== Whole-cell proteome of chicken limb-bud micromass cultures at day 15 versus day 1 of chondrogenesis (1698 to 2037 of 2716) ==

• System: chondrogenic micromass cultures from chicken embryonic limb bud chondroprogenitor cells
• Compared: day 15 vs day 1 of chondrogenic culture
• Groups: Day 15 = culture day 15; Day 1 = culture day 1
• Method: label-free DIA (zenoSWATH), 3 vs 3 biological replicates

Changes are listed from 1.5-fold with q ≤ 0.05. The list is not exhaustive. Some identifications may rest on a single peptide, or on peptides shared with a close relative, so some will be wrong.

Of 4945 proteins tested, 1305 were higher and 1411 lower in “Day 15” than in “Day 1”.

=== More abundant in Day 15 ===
• DNAJC25 – DnaJ homolog subfamily C member 25  2.1×
• UBE2J1 – UBC core domain-containing protein  2.1×
• ANKRD13D – Uncharacterized protein  2.1×
• CRELD1 – Uncharacterized protein  2.1×
• ITGAV – Integrin alpha-V  2.1×
• SEC24C – Uncharacterized protein  2.1×
• C14H16orf62 – VPS35 endosomal protein-sorting factor-like  2.1×
• FADD – Uncharacterized protein  2.1×
• A0A1D5PDJ8 – Corrinoid adenosyltransferase  2.1×
• CBR3 – Uncharacterized protein  2.1×
• ABHD6 – AB hydrolase-1 domain-containing protein  2.1×
• GDI1 – Rab GDP dissociation inhibitor  2.1×
• KCTD12 – BTB domain-containing protein  2.1×
• AHCYL1 – AdoHcyase_NAD domain-containing protein  2.1×
• TSTA3 – GDP-4-keto-6-deoxy-D-mannose-3,5-epimerase-4-reductase  2.1×
• DJ-1 – Maillard deglycase  2.1×
• PQLC1 – Solute carrier family 66 member 2  2.1×
• MANF – Uncharacterized protein  2.1×
• AGPAT5 – PlsC domain-containing protein  2.1×
• GOPC – PDZ domain-containing protein  2.1×
• P3H3 – WD_REPEATS_REGION domain-containing protein  2.1×
• RAB30 – Uncharacterized protein  2.1×
• NRBP2 – Protein kinase domain-containing protein  2.1×
• ACTR2 – Actin-related protein 2  2.1×
• PITPNA – Uncharacterized protein  2.1×
• HIP1 – Uncharacterized protein  2.1×
• ECH1 – Uncharacterized protein  2.1×
• CHM – Uncharacterized protein  2.1×
• AACS – Acetoacetyl-CoA synthetase  2.1×
• DDOST – Dolichyl-diphosphooligosaccharide--protein glycosyltransferase 48 kDa subunit  2.1×
• A0A1D5PNQ8 – RING-type E3 ubiquitin transferase  2.1×
• LCLAT1 – Lysocardiolipin acyltransferase 1  2.1×
• MB21D2 – Mab-21 domain-containing protein  2.1×
• LRPAP1 – Uncharacterized protein  2.1×
• PROS1 – Vitamin K-dependent protein S  2.1×
• A0A1D5PMZ2 – TPR_REGION domain-containing protein  2.1×
• GARS – Diadenosine tetraphosphate synthetase  2.1×
• TM9SF2 – Transmembrane 9 superfamily member  2.1×
• ECI2 – ACB domain-containing protein  2.1×
• TBC1D23 – TBC1 domain family member 23  2.1×
• RTN4 – Reticulon  2.1×
• FHL3 – Uncharacterized protein  2.1×
• ARF1 – Uncharacterized protein  2.1×
• SSBP1 – Uncharacterized protein  2.1×
• LIMS2 – Uncharacterized protein  2.1×
• USP40 – USP domain-containing protein  2.1×
• TBCA – Tubulin-specific chaperone A  2.1×
• FNTA – Uncharacterized protein  2.1×
• LMNB1 – IF rod domain-containing protein  2.1×
• ARHGAP1 – Uncharacterized protein  2.1×
• AFAP1 – Actin filament-associated protein 1  2.1×
• SEC61G – Protein transport protein Sec61 subunit gamma  2.1×
• A0A3Q2UHC9 – Uncharacterized protein  2.1×
• GNB4 – WD_REPEATS_REGION domain-containing protein  2.1×
• RBKS – Ribokinase  2.1×
• RCJMB04_11a23 – small monomeric GTPase  2×
• GLT8D2 – Uncharacterized protein  2×
• TFG – PB1 domain-containing protein  2×
• PEF1 – Uncharacterized protein  2×
• ANO5 – Anoctamin  2×
• GCC2 – GRIP domain-containing protein  2×
• EMC2 – ER membrane protein complex subunit 2  2×
• PGS1 – CDP-diacylglycerol--glycerol-3-phosphate 3-phosphatidyltransferase  2×
• PDIA5 – Uncharacterized protein  2×
• ATP1B3 – Sodium/potassium-transporting ATPase subunit beta  2×
• SFMBT1 – SAM domain-containing protein  2×
• MFSD5 – Major facilitator superfamily domain-containing protein 5  2×
• POFUT1 – GDP-fucose protein O-fucosyltransferase 1  2×
• PXDC1 – PX domain-containing protein  2×
• RCJMB04_21b8 – Signal recognition particle subunit SRP68  2×
• RNPEP – Leuk-A4-hydro_C domain-containing protein  2×
• GPR180 – GpcrRhopsn4 domain-containing protein  2×
• A0A1L1RPR3 – WD repeat domain 13  2×
• DPP8 – Uncharacterized protein  2×
• SLC25A3 – Phosphate carrier protein, mitochondrial  2×
• ATP5G1 – ATP synthase lipid-binding protein  2×
• OSBPL1A – Oxysterol-binding protein  2×
• INPP5B – Phosphoinositide 5-phosphatase  2×
• LHPP – Uncharacterized protein  2×
• COLGALT1 – Uncharacterized protein  2×
• MAP3K20 – Protein kinase domain-containing protein  2×
• HEATR5A – Uncharacterized protein  2×
• CALR – Calreticulin  2×
• LRPAP1 – Uncharacterized protein  2×
• SLC30A7 – Zinc transporter 7  2×
• TSPO – Uncharacterized protein  2×
• LGALS8 – Galectin  2×
• ALDH3A2 – Aldehyde dehydrogenase  2×
• PM5 – SpaA domain-containing protein  2×
• NFATC1 – RHD domain-containing protein  2×
• RAD23A – UV excision repair protein RAD23  2×
• HM13 – Uncharacterized protein  2×
• LOC396380 – Glutathione transferase  2×
• ACOX1 – Acyl-coenzyme A oxidase  2×
• YKT6 – Uncharacterized protein  2×
• EMC1 – ER membrane protein complex subunit 1  2×
• VAT1 – PKS_ER domain-containing protein  2×
• AARS – Alanine--tRNA ligase  2×
• MYO1E – Uncharacterized protein  2×
• GFPT2 – Glutamine--fructose-6-phosphate transaminase (isomerizing)  2×
• SACM1L – SAC domain-containing protein  2×
• RCJMB04_23p16 – FABP domain-containing protein  2×
• Ufd1l – Ubiquitin fusion-degradation 1-like protein  2×
• MTM1 – Myotubularin  2×
• F1NJ24 – P-type Cu(+) transporter  2×
• OCIAD2 – OCIA domain-containing protein  2×
• SUMF2 – FGE-sulfatase domain-containing protein  2×
• STK24 – Protein kinase domain-containing protein  2×
• CDC42 – Cell division control protein 42 homolog  2×
• ATP6V1D – V-type proton ATPase subunit D  2×
• VPS35 – Vacuolar protein sorting-associated protein 35  2×
• PANK4 – 4'-phosphopantetheine phosphatase  2×
• USP12 – USP domain-containing protein  2×
• ERMP1 – Peptidase_M28 domain-containing protein  2×
• MYH10 – Myosin-9  2×
• DAB2 – PID domain-containing protein  2×
• TWF1 – Uncharacterized protein  2×
• CDC42BPB – Non-specific serine/threonine protein kinase  2×
• RAB10 – Ras-related protein Rab-10  2×
• TLN1 – Talin-1  2×
• RMND1 – DUF155 domain-containing protein  1.9×
• PTGR2 – 15-oxoprostaglandin 13-reductase  1.9×
• SMPD2 – Endo/exonuclease/phosphatase domain-containing protein  1.9×
• CHPF2 – Hexosyltransferase  1.9×
• SEC24D – Uncharacterized protein  1.9×
• FUT8 – Alpha-(1,6)-fucosyltransferase  1.9×
• STX7 – t-SNARE coiled-coil homology domain-containing protein  1.9×
• CLCN7 – Chloride channel protein  1.9×
• PEPD – AMP_N domain-containing protein  1.9×
• EVL – Ena/VASP-like protein  1.9×
• Rab27a – Small monomeric GTPase  1.9×
• PAICS – AIR carboxylase  1.9×
• B4GAL-T7 – Beta1,4-galactosyltransferase 7  1.9×
• B3GLCT – Uncharacterized protein  1.9×
• RAB2A – Ras-related protein Rab-2A  1.9×
• PRPS1L1 – Ribose-phosphate diphosphokinase  1.9×
• NEXN – Ig-like domain-containing protein  1.9×
• GNA11 – Uncharacterized protein  1.9×
• AP3M2 – AP-3 complex subunit mu-2  1.9×
• LACTB2 – Beta-lactamase-like protein 2  1.9×
• CASP9 – Uncharacterized protein  1.9×
• RDX – Radixin  1.9×
• HSD17B4 – 17-beta-hydroxysteroid dehydrogenase type IV  1.9×
• SEPTIN8 – Septin  1.9×
• CROT – Carn_acyltransf domain-containing protein  1.9×
• H-RAS – Neuroblastoma RAS viral oncogene-like protein  1.9×
• GDE1 – GP-PDE domain-containing protein  1.9×
• ATOX1 – HMA domain-containing protein  1.9×
• PTP4A1 – TYR_PHOSPHATASE_2 domain-containing protein  1.9×
• RNASEK – Uncharacterized protein  1.9×
• HARS2 – Histidine--tRNA ligase  1.9×
• NPLOC4 – MPN domain-containing protein  1.9×
• MAPRE2 – Microtubule-associated protein RP/EB family member 2  1.9×
• NAXD – ATP-dependent (S)-NAD(P)H-hydrate dehydratase  1.9×
• EIF2A – Eukaryotic translation initiation factor 2A  1.9×
• A0A3Q3A5B2 – Uncharacterized protein  1.9×
• L2HGDH – DAO domain-containing protein  1.9×
• STRN – WD_REPEATS_REGION domain-containing protein  1.9×
• AGO1 – Protein argonaute-2  1.9×
• RCJMB04_5c4 – non-specific serine/threonine protein kinase  1.9×
• ANXA6 – Annexin  1.9×
• FFAR3a – Free fatty acid receptor 3a  1.9×
• ChALK5 – Receptor protein serine/threonine kinase  1.9×
• CBFB – Uncharacterized protein  1.9×
• RPN1 – Dolichyl-diphosphooligosaccharide--protein glycosyltransferase subunit 1  1.9×
• ENPP4 – AP3A hydrolase  1.9×
• PKLR – Pyruvate kinase  1.9×
• STIM1 – SAM domain-containing protein  1.9×
• NUDT5 – Nudix hydrolase domain-containing protein  1.9×
• TBL2 – WD_REPEATS_REGION domain-containing protein  1.9×

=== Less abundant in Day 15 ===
• SMNDC1 – Tudor domain-containing protein  2×
• HSPA4 – Heat shock 70 kDa protein 4  2×
• CDC40 – WD_REPEATS_REGION domain-containing protein  2×
• RSU1 – Uncharacterized protein  2×
• LARP4 – HTH La-type RNA-binding domain-containing protein  2×
• A0A3Q3B0J0 – Uncharacterized protein  2×
• NCOA5 – RRM domain-containing protein  2×
• A0A0G3FDI9 – Carnosine N-methyltransferase  2×
• RCJMB04_32e20 – WD_REPEATS_REGION domain-containing protein  2×
• NDUFAF2 – Uncharacterized protein  2×
• UTP6 – Uncharacterized protein  2×
• ZC3HC1 – Uncharacterized protein  2×
• FSCN1 – Fascin  2×
• KIF13A – Uncharacterized protein  2×
• CDV3 – Protein CDV3 homolog  2×
• A0A3Q2UE34 – AIRS_C domain-containing protein  2×
• DNAJC17 – J domain-containing protein  2×
• POLR2C – RPOLD domain-containing protein  2×
• KIRREL – Kin of IRRE-like protein 1  2×
• ILF2 – DZF domain-containing protein  2×
• MRPL22 – 39S ribosomal protein L22, mitochondrial  2×
• LYPLA2 – Abhydrolase_2 domain-containing protein  2×
• SIN3A – HDAC_interact domain-containing protein  2×
• RCOR1 – REST corepressor 3  2×
• NOL11 – Nucleolar protein 11  2×
• RCN2 – Uncharacterized protein  2×
• LOC112531384 – AAA_lid_3 domain-containing protein  2×
• MDN1 – Midasin  2×
• A0A1D5PRQ1 – Pseudouridine synthase  2×
• BIRC6 – UBC core domain-containing protein  2×
• N101 – Fast myosin heavy chain HCII  2×
• GSTZ1 – Maleylacetoacetate isomerase  2×
• EIF4H – Eukaryotic translation initiation factor 4H  2×
• KCTD12 – BTB domain-containing protein  2×
• MMP15 – ZnMc domain-containing protein  2×
• EMG1 – Uncharacterized protein  2×
• UBTF – Uncharacterized protein  2×
• ACSBG2 – Long-chain-fatty-acid--CoA ligase ACSBG2  2×
• FOXRED1 – DAO domain-containing protein  2×
• SMCHD1 – SMC hinge domain-containing protein  2×
• ND5 – NADH-ubiquinone oxidoreductase chain 5  2×
• CELF1 – CUGBP Elav-like family member 1  2×
• INTS7 – Integrator complex subunit 7  2×
• MRPS14 – Uncharacterized protein  2×
• MFAP1 – Microfibrillar-associated protein 1  2×
• EPHB2 – Receptor protein-tyrosine kinase  2×
• tcp-1 – T-complex protein 1 subunit delta  2×
• TUBGCP2 – Gamma-tubulin complex component  2×
• CCDC167 – Coiled-coil domain-containing protein 167  2×
• RECQL – ATP-dependent DNA helicase  2×
• PRPF4B – PRP4 pre-mRNA-processing factor 4 homolog  2×
• TUBG1 – Tubulin gamma chain  2×
• RBFOX2 – RNA binding protein fox-1 homolog 2  2×
• TNKS1BP1 – Tankyrase_bdg_C domain-containing protein  2×
• IDI2 – Isopentenyl-diphosphate Delta-isomerase  2×
• NACAD – NAC-A/B domain-containing protein  2×
• SYF2 – Pre-mRNA-splicing factor SYF2  1.9×
• FAM96A – FeS_assembly_P domain-containing protein  1.9×
• MRPL53 – Uncharacterized protein  1.9×
• LOC107051197 – Brix domain-containing protein  1.9×
• TRIP12 – E3 ubiquitin-protein ligase TRIP12  1.9×
• EIF2B2 – Uncharacterized protein  1.9×
• MKI67 – FHA domain-containing protein  1.9×
• PUM3 – PUM-HD domain-containing protein  1.9×
• ST13P5 – TPR_REGION domain-containing protein  1.9×
• WDTC1 – Uncharacterized protein  1.9×
• hLAMP-1 – Lectin-associated matrix protein  1.9×
• PRRC2C – BAT2_N domain-containing protein  1.9×
• UBAC1 – E3 ubiquitin-protein ligase subunit KPC2  1.9×
• LRRC40 – Leucine-rich repeat-containing protein 40  1.9×
• MRPL35 – 39S ribosomal protein L35, mitochondrial  1.9×
• ZMAT2 – U1-type domain-containing protein  1.9×
• ERH – Enhancer of rudimentary homolog  1.9×
• BICD1 – Uncharacterized protein  1.9×
• TCP11L1 – Uncharacterized protein  1.9×
• CPSF2 – Cleavage and polyadenylation specificity factor subunit 2  1.9×
• DEK – SAP domain-containing protein  1.9×
• LLGL1 – Uncharacterized protein  1.9×
• RPB6 – DNA-directed RNA polymerase II subunit F  1.9×
• DBR1 – Lariat debranching enzyme  1.9×
• MRPS28 – Uncharacterized protein  1.9×
• KLC2 – Kinesin light chain  1.9×
• NRDC – Uncharacterized protein  1.9×
• MRPL16 – 39S ribosomal protein L16, mitochondrial  1.9×
• PPIP5K2 – Inositol hexakisphosphate and diphosphoinositol-pentakisphosphate kinase  1.9×
• FBN1 – Uncharacterized protein  1.9×
• RCC1 – Uncharacterized protein  1.9×
• NFS1 – Cysteine desulfurase, mitochondrial  1.9×
• OCRL – Phosphoinositide 5-phosphatase  1.9×
• JC7 – JC7  1.9×
• C5H11orf58 – Small acidic protein  1.9×
• MRPS11 – Uncharacterized protein  1.9×
• GXYLT1 – Glucoside xylosyltransferase 1  1.9×
• HSPH1 – Heat shock 110 kDa protein  1.9×
• NOP14 – Uncharacterized protein  1.9×
• PUM1 – Pumilio homolog 1  1.9×
• PSMC1 – 26S proteasome regulatory subunit 4  1.9×
• PDK1 – Protein-serine/threonine kinase  1.9×
• RCJMB04_20j14 – Serine and arginine rich splicing factor 4  1.9×
• ERAL1 – ERA-like protein 1  1.9×
• ATP5A1W – ATP synthase subunit alpha  1.9×
• F1P0P3 – Stomatin like 2  1.9×
• RPTOR – WD_REPEATS_REGION domain-containing protein  1.9×
• TBC1D13 – Rab-GAP TBC domain-containing protein  1.9×
• RASSF1 – Uncharacterized protein  1.9×
• SCRN1 – Uncharacterized protein  1.9×
• ATF1 – Uncharacterized protein  1.9×
• PACS1 – Uncharacterized protein  1.9×
• ASH2L – B30.2/SPRY domain-containing protein  1.9×
• BMS1 – Bms1-type G domain-containing protein  1.9×
• CTR9 – TPR_REGION domain-containing protein  1.9×
• NDUFAF1 – Complex I intermediate-associated protein 30, mitochondrial  1.9×
• DDX31 – Uncharacterized protein  1.9×
• PRKAR1A – cAMP-dependent protein kinase type I-alpha regulatory subunit  1.9×
• FBLN1 – Fibulin-1  1.9×
• RPS14 – Uncharacterized protein  1.9×
• Q8QGE8 – Core-binding factor beta  1.9×
• ACLY – ATP-citrate synthase  1.9×
• SURF2 – Uncharacterized protein  1.9×
• TUBA4B – Tubulin alpha chain  1.9×
• U2SURP – Uncharacterized protein  1.9×
• A0A3Q2TS99 – Uncharacterized protein  1.9×
• CMTR1 – Cap-specific mRNA (nucleoside-2'-O-)-methyltransferase 1  1.9×
• ITPRIP – Inositol 1,4,5-trisphosphate receptor-interacting protein  1.9×
• PAF1 – RNA polymerase II-associated factor 1 homolog  1.9×
• CDC23 – TPR_REGION domain-containing protein  1.9×
• SUCLG2 – Succinate--CoA ligase  1.9×
• GIT2 – Uncharacterized protein  1.9×
• MRPL44 – Uncharacterized protein  1.9×
• PRPF3 – Pre-mRNA-splicing factor 3  1.9×
• PTBP2 – Uncharacterized protein  1.9×
• RBM17 – Splicing factor 45  1.9×
• A0A1D5P3J7 – Pyr_redox_2 domain-containing protein  1.9×
• LOC101749352 – Maestro heat like repeat family member 1  1.9×
• GEMIN5 – WD_REPEATS_REGION domain-containing protein  1.9×
• AP3B2 – AP-3 complex subunit beta  1.9×
• MAU2 – Cohesin loading complex subunit SCC4 homolog  1.9×
• ISY1 – Uncharacterized protein  1.9×
• PALD1 – Paladin  1.9×
• NAV1 – AAA domain-containing protein  1.9×
• RPP38 – Ribosomal_L7Ae domain-containing protein  1.9×
• CYTH3 – Uncharacterized protein  1.9×
• FARSA – Phenylalanine--tRNA ligase  1.9×
• UBE3A – Ubiquitin-protein ligase E3A  1.9×
• NDUFA1 – Complex I-MWFE  1.9×
• SSRP1 – FACT complex subunit SSRP1  1.9×
• RCJMB04_8j10 – Transducin beta like 1X receptor 1  1.9×
• LOC107049046 – 60S ribosomal protein L17  1.9×
• PDCD11 – Uncharacterized protein  1.8×
• THOC2 – THO complex subunit 2  1.8×
• ANK2 – Uncharacterized protein  1.8×
• ILKAP – PPM-type phosphatase domain-containing protein  1.8×
• MTHFD1 – C-1-tetrahydrofolate synthase, cytoplasmic  1.8×
• SLC35E1 – TPT domain-containing protein  1.8×
• CPSF3 – Uncharacterized protein  1.8×
• PLEKHA1 – Uncharacterized protein  1.8×
• MYBBP1A – Uncharacterized protein  1.8×
• NELFB – Uncharacterized protein  1.8×
• KIF2A – Kinesin-like protein  1.8×
• MRPL17 – 39S ribosomal protein L17, mitochondrial  1.8×
• TBL3 – WD_REPEATS_REGION domain-containing protein  1.8×
• PPP4R2 – Serine/threonine-protein phosphatase 4 regulatory subunit 2  1.8×
• IPO13 – Importin-13  1.8×
• ABCB8 – Uncharacterized protein  1.8×
• CNN2 – Calponin  1.8×
• RBBP5 – WD_REPEATS_REGION domain-containing protein  1.8×
• RRP9 – WD_REPEATS_REGION domain-containing protein  1.8×
• MRPL30 – 39S ribosomal protein L30, mitochondrial  1.8×
• RBM23 – Uncharacterized protein  1.8×
• FAAHL – Amidase domain-containing protein  1.8×